**Polar metabolites in cerebellum versus cerebral cortex of 16-week-old C57BL/6NCrl mice**

Cerebellum and cerebral cortex were dissected from the same PBS-perfused 16-week-old wild-type C57BL/6NCrl mice of both sexes. Small polar metabolites were measured by hydrophilic interaction liquid chromatography–mass spectrometry in positive ion mode. The two regions differ in neuron types and in the amount of myelinated white matter they contain.

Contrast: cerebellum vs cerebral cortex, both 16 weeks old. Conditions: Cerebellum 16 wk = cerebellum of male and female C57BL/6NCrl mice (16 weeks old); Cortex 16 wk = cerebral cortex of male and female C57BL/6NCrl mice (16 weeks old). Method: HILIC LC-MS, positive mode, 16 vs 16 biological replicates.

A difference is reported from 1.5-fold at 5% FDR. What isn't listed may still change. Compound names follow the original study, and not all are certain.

Of 244 compounds tested, 25 were higher and 24 lower in “Cerebellum 16 wk” than in “Cortex 16 wk”.

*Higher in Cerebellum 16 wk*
Metabolite	Fold change
Sphinganine 1-phosphate	8.8×
Sphingosine 1-phosphate	6.2×
CAR 3:0	5.2×
Malonylcarnitine	3.8×
gamma-Glutamylleucine	3.6×
Betaine	3.6×
Ergothioneine	3.5×
3-Dehydrocarnitine	3.1×
Alanyl-isoleucine	2.6×
Val-Arg	2.5×
Carnitine	2.4×
4-Guanidinobutyric acid	2.2×
Butyrylcarnitine or Isobutyrylcarnitine	2.1×
Stachydrine	2×
Pantothenic acid	2×
N-Acetyllysine	1.8×
N6-Methyllysine	1.7×
CAR 5:0;OH	1.7×
N-Acetylaspartylglutamic acid	1.7×
3'-O-Methylguanosine	1.6×
Citrulline	1.6×
N-Acetyllactosamine	1.6×
CAR 5:0	1.5×
Pyridoxamine	1.5×
gamma-Glutamylglutamine	1.5×

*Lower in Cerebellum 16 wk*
Compound	Fold change
Val-Gln	13×
Arg-Leu	7.7×
3'-Sialyl-N-acetyllactosamine	7.6×
Gln-Gly	6.9×
Acetylcholine	5.5×
Methylhistamine	5.2×
1-Methylnicotinamide	5.2×
Histamine	4.6×
N-Acetylneuraminic acid	3.6×
Thr-Gln	3.6×
Ser-Ala	3.6×
Gln-Ala	3.2×
Phosphoethanolamine	3×
Galactosamine 1-phosphate	2.9×
Xanthine	2.7×
Tyr-Leu	2.4×
Pro-Asn	2.3×
2-Aminoadipic acid	2.1×
Pro-Ala	2×
Serine	1.8×
Pro-Gln	1.8×
Asparagine	1.6×
Deoxycytidine	1.5×
N-Acetylmethionine	1.5×

The cerebellum is richer in carnitine and several short-chain acylcarnitines, in betaine and ergothioneine, and in the sphingoid phosphates sphingosine 1-phosphate and sphinganine 1-phosphate. The cortex has more acetylcholine, consistent with its cholinergic innervation from the basal forebrain, as well as more histamine and methylhistamine. Sialic acid (N-acetylneuraminic acid) and 3'-sialyl-N-acetyllactosamine are also higher in the cortex.